## LRR receptor kinase SERK2 (SERK4), Oryza sativa

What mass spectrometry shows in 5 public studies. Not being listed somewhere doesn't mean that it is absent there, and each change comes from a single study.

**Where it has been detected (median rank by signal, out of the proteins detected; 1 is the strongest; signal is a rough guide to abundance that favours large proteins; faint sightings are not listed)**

  leaf (Oryza sativa with Magnaporthe oryzae)  rank 1400 of 2300 (1 study)
  leaf  rank 2800 of 6200 (3 studies, 1700 to 4300)
  seed  rank 3500 of 6000 (1 study)

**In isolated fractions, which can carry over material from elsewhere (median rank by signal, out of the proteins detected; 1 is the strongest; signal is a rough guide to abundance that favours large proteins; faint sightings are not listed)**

  shoot, extracellular vesicles  rank 410 of 3900 (1 study)
  shoot, extracellular vesicles (Oryza sativa with Rhizoctonia solani)  rank 600 of 3300 (1 study)
  etiolated seedling, plasma membrane  rank 410 of 1500 (1 study)